Hordeum vulgare M0VF49 (6-phosphogluconate dehydrogenase decarboxylating)

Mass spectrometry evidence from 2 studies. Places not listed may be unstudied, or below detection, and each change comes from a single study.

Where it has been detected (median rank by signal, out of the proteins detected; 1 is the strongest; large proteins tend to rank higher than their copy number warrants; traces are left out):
- root; #72 of 1900 (1 study)
- shoot; #130 of 1800 (1 study)
- root tip; #190 of 3900 (1 study)

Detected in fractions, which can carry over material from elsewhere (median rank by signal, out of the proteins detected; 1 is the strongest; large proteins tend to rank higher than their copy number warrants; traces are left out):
- root tip, chromosome-depleted fraction; #170 of 4200 (1 study)
- root tip, chromosomes; #360 of 3400 (1 study)

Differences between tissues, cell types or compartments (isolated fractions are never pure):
- shoot vs root, untreated [Hordeum vulgare]: 1.5-fold lower (n=3)